## DG 20:4_20:4

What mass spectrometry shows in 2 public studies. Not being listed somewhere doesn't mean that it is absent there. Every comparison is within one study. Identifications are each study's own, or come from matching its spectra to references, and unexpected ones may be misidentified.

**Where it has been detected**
liver (Mus musculus) | 1 study
liver tumor (Mus musculus) | 1 study
lung (Mus musculus) | 1 study
lung (Mus musculus with Mycobacterium tuberculosis) | 1 study

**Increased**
hepatocellular carcinoma tumor tissue of adult male C57BL/6N mice vs liver of adult male C57BL/6N mice | tumor vs adjacent liver, high fat diet with diethylnitrosamine | 3.9-fold (n=4)

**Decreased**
lung of adult female BALB/c mice | 4 weeks after Mycobacterium tuberculosis infection vs uninfected | 1.6-fold (n=6)
lung of adult female BALB/c mice | 12 weeks after Mycobacterium tuberculosis infection vs uninfected | 1.7-fold (n=5)